**Conserved hypothetical archaeal protein (MMP0913) in Methanococcus maripaludis**

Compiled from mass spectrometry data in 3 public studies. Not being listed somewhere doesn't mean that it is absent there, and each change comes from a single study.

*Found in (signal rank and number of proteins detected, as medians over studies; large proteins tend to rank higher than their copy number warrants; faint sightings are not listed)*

cultured cells: rank 500 of 730 (3 studies, 430 to 630)
cultured cells (Methanococcus maripaludis with Desulfovibrio vulgaris): rank 1400 of 3000 (1 study)

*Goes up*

HR2 coculture sample 1000 vs ancestral coculture, in syntrophic coculture of Methanococcus maripaludis and Desulfovibrio vulgaris: 2.1× (n=5)